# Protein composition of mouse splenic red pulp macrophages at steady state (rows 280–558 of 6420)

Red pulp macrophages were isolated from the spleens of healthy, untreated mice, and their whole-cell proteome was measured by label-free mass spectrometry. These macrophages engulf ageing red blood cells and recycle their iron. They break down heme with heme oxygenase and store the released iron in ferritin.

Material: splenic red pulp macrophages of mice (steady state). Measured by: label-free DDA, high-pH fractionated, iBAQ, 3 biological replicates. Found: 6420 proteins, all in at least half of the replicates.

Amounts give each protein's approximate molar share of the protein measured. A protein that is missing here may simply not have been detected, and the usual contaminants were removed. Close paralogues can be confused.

| Rank | Gene | Name | Abundance (%) |
| --- | --- | --- | --- |
| 280 | Anxa2 | Annexin A2 | 0.046 |
| 281 | Pebp1 | Phosphatidylethanolamine-binding protein 1 | 0.046 |
| 282 | Tln1 | Talin-1 | 0.046 |
| 283 | Dhrs1 | Dehydrogenase/reductase SDR family member 1 | 0.046 |
| 284 | Rps4x | Small ribosomal subunit protein eS4 | 0.046 |
| 285 | Psma5 | Proteasome subunit alpha type-5 | 0.046 |
| 286 | Ncl | Nucleolin | 0.045 |
| 287 | Lap3 | Cytosol aminopeptidase | 0.045 |
| 288 | Hspa9 | Stress-70 protein, mitochondrial | 0.045 |
| 289 | Cisd2 | CDGSH iron-sulfur domain-containing protein 2 | 0.045 |
| 290 | Pgd | 6-phosphogluconate dehydrogenase, decarboxylating | 0.045 |
| 291 | Cdc42 | Cell division control protein 42 homolog | 0.044 |
| 292 | Acads | Short-chain specific acyl-CoA dehydrogenase, mitochondrial | 0.044 |
| 293 | Ssr4 | Translocon-associated protein subunit delta | 0.044 |
| 294 | Hnrnpu | Heterogeneous nuclear ribonucleoprotein U | 0.043 |
| 295 | Rpn1 | Dolichyl-diphosphooligosaccharide--protein glycosyltransferase subunit 1 | 0.043 |
| 296 | Lamtor5 | Ragulator complex protein LAMTOR5 | 0.043 |
| 297 | Cox6b1 | Cytochrome c oxidase subunit 6B1 | 0.043 |
| 298 | Rpl11 | Large ribosomal subunit protein uL5 | 0.042 |
| 299 | Gm2a | Ganglioside GM2 activator | 0.042 |
| 300 | Rack1 | Small ribosomal subunit protein RACK1 | 0.042 |
| 301 | Itgb2 | Integrin beta-2 | 0.042 |
| 302 | Rpl18a | Large ribosomal subunit protein eL20 | 0.042 |
| 303 | Naga | Alpha-N-acetylgalactosaminidase | 0.042 |
| 304 | Rps15a | Small ribosomal subunit protein uS8 | 0.042 |
| 305 | Cs | Citrate synthase, mitochondrial | 0.042 |
| 306 | Acaa2 | 3-ketoacyl-CoA thiolase, mitochondrial | 0.041 |
| 307 | Rps2 | Small ribosomal subunit protein uS5 | 0.041 |
| 308 | Vasp | Vasodilator-stimulated phosphoprotein | 0.041 |
| 309 | Atp6v1b2 | V-type proton ATPase subunit B, brain isoform | 0.041 |
| 310 | Manf | Mesencephalic astrocyte-derived neurotrophic factor | 0.041 |
| 311 | Snu13 | NHP2-like protein 1 | 0.041 |
| 312 | Ddx5 | Probable ATP-dependent RNA helicase DDX5 | 0.041 |
| 313 | Naca | Nascent polypeptide-associated complex subunit alpha | 0.041 |
| 314 | Tubb5 | Tubulin beta-5 chain | 0.04 |
| 315 | Cyb5b | Cytochrome b5 type B | 0.04 |
| 316 | Hadhb | Trifunctional enzyme subunit beta, mitochondrial | 0.04 |
| 317 | Ptgs1 | Prostaglandin G/H synthase 1 | 0.04 |
| 318 | Grn | Progranulin | 0.04 |
| 319 | Mgst1 | Microsomal glutathione S-transferase 1 | 0.04 |
| 320 | Dstn | Destrin | 0.039 |
| 321 | B2m | Beta-2-microglobulin | 0.039 |
| 322 | Phb2 | Prohibitin-2 | 0.039 |
| 323 | Hsd17b12 | Very-long-chain 3-oxoacyl-CoA reductase | 0.038 |
| 324 | Naaa | N-acylethanolamine-hydrolyzing acid amidase | 0.038 |
| 325 | Rpl34 | Large ribosomal subunit protein eL34 | 0.038 |
| 326 | Cyc1 | Cytochrome c1, heme protein, mitochondrial | 0.038 |
| 327 | Pcbp1 | Poly(rC)-binding protein 1 | 0.038 |
| 328 | Ctsh | Pro-cathepsin H | 0.038 |
| 329 | Vapa | Vesicle-associated membrane protein-associated protein A | 0.038 |
| 330 | Hexa | Beta-hexosaminidase subunit alpha | 0.038 |
| 331 | Ethe1 | Persulfide dioxygenase ETHE1, mitochondrial | 0.038 |
| 332 | Stx7 | Syntaxin-7 | 0.038 |
| 333 | Gnb2 | Guanine nucleotide-binding protein G(I)/G(S)/G(T) subunit beta-2 | 0.038 |
| 334 | Oxct1 | Succinyl-CoA:3-ketoacid coenzyme A transferase 1, mitochondrial | 0.038 |
| 335 | Phb1 | Prohibitin 1 | 0.038 |
| 336 | Psma7 | Proteasome subunit alpha type-7 | 0.037 |
| 337 | Gsto1 | Glutathione S-transferase omega-1 | 0.037 |
| 338 | Ywhag | 14-3-3 protein gamma | 0.037 |
| 339 | Atp6v1e1 | V-type proton ATPase subunit E 1 | 0.037 |
| 340 | Arf5 | ADP-ribosylation factor 5 | 0.037 |
| 341 | Fkbp2 | Peptidyl-prolyl cis-trans isomerase FKBP2 | 0.037 |
| 342 | Pld4 | 5'-3' exonuclease PLD4 | 0.036 |
| 343 | Slc25a11 | Mitochondrial 2-oxoglutarate/malate carrier protein | 0.036 |
| 344 | Arl6ip1 | ADP-ribosylation factor-like protein 6-interacting protein 1 | 0.036 |
| 345 | Rpl31 | Large ribosomal subunit protein eL31 | 0.036 |
| 346 | Got2 | Aspartate aminotransferase, mitochondrial | 0.036 |
| 347 | Csrp1 | Cysteine and glycine-rich protein 1 | 0.036 |
| 348 | Acat1 | Acetyl-CoA acetyltransferase, mitochondrial | 0.035 |
| 349 | Rps26 | Small ribosomal subunit protein eS26 | 0.035 |
| 350 | Hprt1 | Hypoxanthine-guanine phosphoribosyltransferase | 0.035 |
| 351 | Echs1 | Enoyl-CoA hydratase, mitochondrial | 0.035 |
| 352 | Idh2 | Isocitrate dehydrogenase [NADP], mitochondrial | 0.035 |
| 353 | Arpc3 | Actin-related protein 2/3 complex subunit 3 | 0.035 |
| 354 | Rps13 | Small ribosomal subunit protein uS15 | 0.035 |
| 355 | Rab14 | Ras-related protein Rab-14 | 0.035 |
| 356 | Abracl | Costars family protein ABRACL | 0.035 |
| 357 | Slc25a4 | ADP/ATP translocase 1 | 0.035 |
| 358 | Ywhah | 14-3-3 protein eta | 0.035 |
| 359 | Bin2 | Bridging integrator 2 | 0.035 |
| 360 | Rps3a | Small ribosomal subunit protein eS1 | 0.034 |
| 361 | Sod2 | Superoxide dismutase [Mn], mitochondrial | 0.034 |
| 362 | Hp1bp3 | Heterochromatin protein 1-binding protein 3 | 0.034 |
| 363 | Tmx1 | Thioredoxin-related transmembrane protein 1 | 0.034 |
| 364 | Pgam1 | Phosphoglycerate mutase 1 | 0.033 |
| 365 | Hnrnpa1 | Heterogeneous nuclear ribonucleoprotein A1 | 0.033 |
| 366 | Psma4 | Proteasome subunit alpha type-4 | 0.033 |
| 367 | Tubb2a | Tubulin beta-2A chain | 0.033 |
| 368 | Hsd17b11 | Estradiol 17-beta-dehydrogenase 11 | 0.033 |
| 369 | Ttr | Transthyretin | 0.033 |
| 370 | Rpl24 | Large ribosomal subunit protein eL24 | 0.033 |
| 371 | Evl | Ena/VASP-like protein | 0.032 |
| 372 | Atp6v1a | V-type proton ATPase catalytic subunit A | 0.032 |
| 373 | Arl6ip5 | PRA1 family protein 3 | 0.032 |
| 374 | Ptges3 | Prostaglandin E synthase 3 | 0.032 |
| 375 | Elob | Elongin-B | 0.032 |
| 376 | Psma6 | Proteasome subunit alpha type-6 | 0.032 |
| 377 | Ighm | Immunoglobulin heavy constant mu | 0.032 |
| 378 | Hnrnpab | Heterogeneous nuclear ribonucleoprotein A/B | 0.032 |
| 379 | Aldh9a1 | 4-trimethylaminobutyraldehyde dehydrogenase | 0.032 |
| 380 | Glb1 | Beta-galactosidase | 0.032 |
| 381 | Rps7 | Small ribosomal subunit protein eS7 | 0.031 |
| 382 | Hnrnpa0 | Heterogeneous nuclear ribonucleoprotein A0 | 0.031 |
| 383 | Acadm | Medium-chain specific acyl-CoA dehydrogenase, mitochondrial | 0.031 |
| 384 | Ahcy | Adenosylhomocysteinase | 0.031 |
| 385 | Vdac3 | Non-selective voltage-gated ion channel VDAC3 | 0.03 |
| 386 | Ppp1ca | Serine/threonine-protein phosphatase PP1-alpha catalytic subunit | 0.03 |
| 387 | Rps17 | Small ribosomal subunit protein eS17 | 0.03 |
| 388 | Ube2d2/Ube2d3/Ube2d2b | Ubiquitin-conjugating enzyme E2 D2 | 0.03 |
| 389 | Gmfg | Glia maturation factor gamma | 0.03 |
| 390 | Ddx39b | Spliceosome RNA helicase Ddx39b | 0.03 |
| 391 | Gng12 | Guanine nucleotide-binding protein G(I)/G(S)/G(O) subunit gamma-12 | 0.03 |
| 392 | Sub1 | Activated RNA polymerase II transcriptional coactivator p15 | 0.03 |
| 393 | Rap2b | Ras-related protein Rap-2b | 0.03 |
| 394 | Lyn | Tyrosine-protein kinase Lyn | 0.029 |
| 395 | Psmb1 | Proteasome subunit beta type-1 | 0.029 |
| 396 | Mtpn | Myotrophin | 0.029 |
| 397 | Sec61b | Protein transport protein Sec61 subunit beta | 0.029 |
| 398 | Psma3 | Proteasome subunit alpha type-3 | 0.029 |
| 399 | Hnrnpf | Heterogeneous nuclear ribonucleoprotein F | 0.029 |
| 400 | Rpl28 | Large ribosomal subunit protein eL28 | 0.029 |
| 401 | Hnrnph1 | Heterogeneous nuclear ribonucleoprotein H | 0.029 |
| 402 | Ptprc | Receptor-type tyrosine-protein phosphatase C | 0.029 |
| 403 | Pla2g15 | Lysosomal phospholipase A and acyltransferase | 0.029 |
| 404 | Vamp8 | Vesicle-associated membrane protein 8 | 0.029 |
| 405 | Stat1 | Signal transducer and activator of transcription 1 | 0.029 |
| 406 | Rab2a | Ras-related protein Rab-2A | 0.029 |
| 407 | Rpl3 | Large ribosomal subunit protein uL3 | 0.029 |
| 408 | Tardbp | TAR DNA-binding protein 43 | 0.028 |
| 409 | Srsf7 | Serine/arginine-rich splicing factor 7 | 0.028 |
| 410 | Ogdh | 2-oxoglutarate dehydrogenase complex component E1 | 0.028 |
| 411 | Scp2 | Sterol carrier protein 2 | 0.028 |
| 412 | Hsd17b4 | Peroxisomal multifunctional enzyme type 2 | 0.028 |
| 413 | Ddost | Dolichyl-diphosphooligosaccharide--protein glycosyltransferase 48 kDa subunit | 0.028 |
| 414 | Psme2 | Proteasome activator complex subunit 2 | 0.028 |
| 415 | Ap2b1 | AP-2 complex subunit beta | 0.028 |
| 416 | Slc3a2 | Amino acid transporter heavy chain SLC3A2 | 0.028 |
| 417 | Tpd52 | Tumor protein D52 | 0.027 |
| 418 | Gsr | Glutathione reductase, mitochondrial | 0.027 |
| 419 | Pcbp2 | Poly(rC)-binding protein 2 | 0.027 |
| 420 | Vapb | Vesicle-associated membrane protein-associated protein B | 0.027 |
| 421 | Mrc1 | Macrophage mannose receptor 1 | 0.027 |
| 422 | Srsf6 | Serine/arginine-rich splicing factor 6 | 0.027 |
| 423 | Fermt3 | Fermitin family homolog 3 | 0.027 |
| 424 | Atp5pb | ATP synthase peripheral stalk subunit b, mitochondrial | 0.027 |
| 425 | Gstm1 | Glutathione S-transferase Mu 1 | 0.027 |
| 426 | Ube2l3 | Ubiquitin-conjugating enzyme E2 L3 | 0.027 |
| 427 | Spcs3 | Signal peptidase complex subunit 3 | 0.027 |
| 428 | St13 | Hsc70-interacting protein | 0.027 |
| 429 | Lbr | Delta(14)-sterol reductase LBR | 0.027 |
| 430 | Vps29 | Vacuolar protein sorting-associated protein 29 | 0.027 |
| 431 | Rpl15 | Large ribosomal subunit protein eL15 | 0.027 |
| 432 | Ndufa7 | NADH dehydrogenase [ubiquinone] 1 alpha subcomplex subunit 7 | 0.026 |
| 433 | Hcls1 | Hematopoietic lineage cell-specific protein | 0.026 |
| 434 | Pdhb | Pyruvate dehydrogenase E1 component subunit beta, mitochondrial | 0.026 |
| 435 | P2rx4 | P2X purinoceptor 4 | 0.026 |
| 436 | Camp | Cathelicidin antimicrobial peptide | 0.026 |
| 437 | Rab32 | Ras-related protein Rab-32 | 0.026 |
| 438 | M6pr | Cation-dependent mannose-6-phosphate receptor | 0.026 |
| 439 | Ddt | D-dopachrome decarboxylase | 0.026 |
| 440 | Sec11a | Signal peptidase complex catalytic subunit SEC11A | 0.026 |
| 441 | Tufm | Elongation factor Tu, mitochondrial | 0.026 |
| 442 | Prkcsh | Glucosidase 2 subunit beta | 0.026 |
| 443 | Ephx1 | Epoxide hydrolase 1 | 0.026 |
| 444 | Ak2 | Adenylate kinase 2, mitochondrial | 0.026 |
| 445 | Atp1a1 | Sodium/potassium-transporting ATPase subunit alpha-1 | 0.026 |
| 446 | Myl10 | Myosin regulatory light chain 10 | 0.026 |
| 447 | Ganab | Neutral alpha-glucosidase AB | 0.026 |
| 448 | Ndufs4 | NADH dehydrogenase [ubiquinone] iron-sulfur protein 4, mitochondrial | 0.026 |
| 449 | Hsd17b10 | 3-hydroxyacyl-CoA dehydrogenase type-2 | 0.026 |
| 450 | Sfn | 14-3-3 protein sigma | 0.025 |
| 451 | Lsm3 | U6 snRNA-associated Sm-like protein LSm3 | 0.025 |
| 452 | Dld | Dihydrolipoyl dehydrogenase, mitochondrial | 0.025 |
| 453 | Cd44 | CD44 antigen | 0.025 |
| 454 | Grb2 | Growth factor receptor-bound protein 2 | 0.025 |
| 455 | Snx2 | Sorting nexin-2 | 0.025 |
| 456 | Vcam1 | Vascular cell adhesion protein 1 | 0.025 |
| 457 | Capza1 | F-actin-capping protein subunit alpha-1 | 0.025 |
| 458 | Hnrnpl | Heterogeneous nuclear ribonucleoprotein L | 0.025 |
| 459 | Tpt1 | Translationally-controlled tumor protein | 0.025 |
| 460 | Cpq | Carboxypeptidase Q | 0.025 |
| 461 | Esd | S-formylglutathione hydrolase | 0.025 |
| 462 | Uqcrb | Cytochrome b-c1 complex subunit 7 | 0.025 |
| 463 | Anxa11 | Annexin A11 | 0.024 |
| 464 | Prdx6 | Peroxiredoxin-6 | 0.024 |
| 465 | Ehd1 | EH domain-containing protein 1 | 0.024 |
| 466 | Pa2g4 | Proliferation-associated protein 2G4 | 0.024 |
| 467 | Acp2 | Lysosomal acid phosphatase | 0.024 |
| 468 | Acot1 | Acyl-coenzyme A thioesterase 1 | 0.024 |
| 469 | Dlst | Dihydrolipoyllysine-residue succinyltransferase component of 2-oxoglutarate dehydrogenase complex, mitochondrial | 0.024 |
| 470 | Psmb3 | Proteasome subunit beta type-3 | 0.024 |
| 471 | Lipa | Lysosomal acid lipase/cholesteryl ester hydrolase | 0.024 |
| 472 | Suclg1 | Succinate--CoA ligase [ADP/GDP-forming] subunit alpha, mitochondrial | 0.024 |
| 473 | Ndufb3 | NADH dehydrogenase [ubiquinone] 1 beta subcomplex subunit 3 | 0.023 |
| 474 | Lmnb2 | Lamin-B2 | 0.023 |
| 475 | Srsf3 | Serine/arginine-rich splicing factor 3 | 0.023 |
| 476 | Sh3bgrl | Adapter Sh3bgrl | 0.023 |
| 477 | G6pdx | Glucose-6-phosphate 1-dehydrogenase X | 0.023 |
| 478 | Sowahc | Ankyrin repeat domain-containing protein SOWAHC | 0.023 |
| 479 | Cmpk1 | UMP-CMP kinase | 0.023 |
| 480 | Sfpq | Splicing factor, proline- and glutamine-rich | 0.023 |
| 481 | Pdha1 | Pyruvate dehydrogenase E1 component subunit alpha, somatic form, mitochondrial | 0.023 |
| 482 | Atp5mg | ATP synthase F(0) complex subunit g, mitochondrial | 0.023 |
| 483 | Lrrc59 | Leucine-rich repeat-containing protein 59 | 0.023 |
| 484 | Lamtor3 | Ragulator complex protein LAMTOR3 | 0.023 |
| 485 | Eci1 | Enoyl-CoA delta isomerase 1, mitochondrial | 0.023 |
| 486 | Apex1 | DNA repair nuclease/redox regulator APEX1 | 0.023 |
| 487 | Fkbp1a | Peptidyl-prolyl cis-trans isomerase FKBP1A | 0.023 |
| 488 | Gpd1 | Glycerol-3-phosphate dehydrogenase [NAD(+)], cytoplasmic | 0.023 |
| 489 | Uqcrfs1 | Cytochrome b-c1 complex subunit Rieske, mitochondrial | 0.023 |
| 490 | Tmem109 | Voltage-gated monoatomic cation channel TMEM109 | 0.023 |
| 491 | Hsp90aa1 | Heat shock protein HSP 90-alpha | 0.023 |
| 492 | Pnp | Purine nucleoside phosphorylase | 0.023 |
| 493 | Anp32e | Acidic leucine-rich nuclear phosphoprotein 32 family member E | 0.023 |
| 494 | Hnrnpul2 | Heterogeneous nuclear ribonucleoprotein U-like protein 2 | 0.023 |
| 495 | Lmna | Prelamin-A/C | 0.023 |
| 496 | Khdrbs1 | KH domain-containing, RNA-binding, signal transduction-associated protein 1 | 0.023 |
| 497 | Suclg2 | Succinate--CoA ligase [GDP-forming] subunit beta, mitochondrial | 0.022 |
| 498 | Gnpda1 | Glucosamine-6-phosphate deaminase 1 | 0.022 |
| 499 | Rnaset2b | Ribonuclease T2 | 0.022 |
| 500 | Adgre1 | Adhesion G protein-coupled receptor E1 | 0.022 |
| 501 | Cstb | Cystatin-B | 0.022 |
| 502 | Camk2d | Calcium/calmodulin-dependent protein kinase type II subunit delta | 0.022 |
| 503 | Rac2 | Ras-related C3 botulinum toxin substrate 2 | 0.022 |
| 504 | Psmb9 | Proteasome subunit beta type-9 | 0.022 |
| 505 | Gng2 | Guanine nucleotide-binding protein G(I)/G(S)/G(O) subunit gamma-2 | 0.022 |
| 506 | Tapbp | Tapasin | 0.022 |
| 507 | Vamp3 | Vesicle-associated membrane protein 3 | 0.022 |
| 508 | Rpl5 | Large ribosomal subunit protein uL18 | 0.022 |
| 509 | Rpl36a | Large ribosomal subunit protein eL42 | 0.022 |
| 510 | Me2 | NAD-dependent malic enzyme, mitochondrial | 0.022 |
| 511 | Prcp | Lysosomal Pro-X carboxypeptidase | 0.022 |
| 512 | Hnrnpc | Heterogeneous nuclear ribonucleoproteins C1/C2 | 0.022 |
| 513 | Cyb5r1 | NADH-cytochrome b5 reductase 1 | 0.022 |
| 514 | Ywhaq | 14-3-3 protein theta | 0.022 |
| 515 | Cbr1 | Carbonyl reductase [NADPH] 1 | 0.022 |
| 516 | Dnase2 | Deoxyribonuclease-2-alpha | 0.022 |
| 517 | Ptpn1 | Tyrosine-protein phosphatase non-receptor type 1 | 0.022 |
| 518 | Eef1g | Elongation factor 1-gamma | 0.022 |
| 519 | Ppbp | Chemokine subfamily B Cys-X-Cys | 0.022 |
| 520 | Serpinb1a | Leukocyte elastase inhibitor A | 0.022 |
| 521 | Kctd12 | BTB/POZ domain-containing protein KCTD12 | 0.021 |
| 522 | Gusb | Beta-glucuronidase | 0.021 |
| 523 | Ndufa5 | NADH dehydrogenase [ubiquinone] 1 alpha subcomplex subunit 5 | 0.021 |
| 524 | Rpl23 | Large ribosomal subunit protein uL14 | 0.021 |
| 525 | Ndufa13 | NADH dehydrogenase [ubiquinone] 1 alpha subcomplex subunit 13 | 0.021 |
| 526 | Ndufb4 | NADH dehydrogenase [ubiquinone] 1 beta subcomplex subunit 4 | 0.021 |
| 527 | Lmbrd2 | G-protein coupled receptor-associated protein LMBRD2 | 0.021 |
| 528 | Ostf1 | Osteoclast-stimulating factor 1 | 0.021 |
| 529 | Rpn2 | Dolichyl-diphosphooligosaccharide--protein glycosyltransferase subunit 2 | 0.021 |
| 530 | Ltf | Lactotransferrin | 0.021 |
| 531 | Prxl2b | Prostamide/prostaglandin F synthase | 0.021 |
| 532 | Mecp2 | Methyl-CpG-binding protein 2 | 0.021 |
| 533 | Pcyox1 | Prenylcysteine oxidase 1 | 0.021 |
| 534 | Acaa1a/Acaa1b | 3-ketoacyl-CoA thiolase A, peroxisomal | 0.021 |
| 535 | Psma1 | Proteasome subunit alpha type-1 | 0.021 |
| 536 | Hnrnpm | Heterogeneous nuclear ribonucleoprotein M | 0.021 |
| 537 | Eef1d | Elongation factor 1-delta | 0.021 |
| 538 | Sfxn1 | Sideroflexin-1 | 0.021 |
| 539 | Hmox2 | Heme oxygenase 2 | 0.021 |
| 540 | Cd82 | CD82 antigen | 0.02 |
| 541 | Prdx3 | Thioredoxin-dependent peroxide reductase, mitochondrial | 0.02 |
| 542 | Acp5 | Tartrate-resistant acid phosphatase type 5 | 0.02 |
| 543 | Glul | Glutamine synthetase | 0.02 |
| 544 | Rnh1 | Ribonuclease inhibitor | 0.02 |
| 545 | Elavl1 | ELAV-like protein 1 | 0.02 |
| 546 | Arl8b | ADP-ribosylation factor-like protein 8B | 0.02 |
| 547 | Ndufa12 | NADH dehydrogenase [ubiquinone] 1 alpha subcomplex subunit 12 | 0.02 |
| 548 | Plpbp | Pyridoxal phosphate homeostasis protein | 0.02 |
| 549 | Akr1b7 | Aldo-keto reductase family 1 member B7 | 0.02 |
| 550 | Idh3a | Isocitrate dehydrogenase [NAD] subunit alpha, mitochondrial | 0.02 |
| 551 | Psmb8 | Proteasome subunit beta type-8 | 0.02 |
| 552 | Rps21 | Small ribosomal subunit protein eS21 | 0.02 |
| 553 | Raly | RNA-binding protein Raly | 0.02 |
| 554 | Ap2s1 | AP-2 complex subunit sigma | 0.02 |
| 555 | Napsa | Napsin-A | 0.02 |
| 556 | Ca2 | Carbonic anhydrase 2 | 0.019 |
| 557 | Twf1 | Twinfilin-1 | 0.019 |
| 558 | Slc35f6 | Solute carrier family 35 member F6 | 0.019 |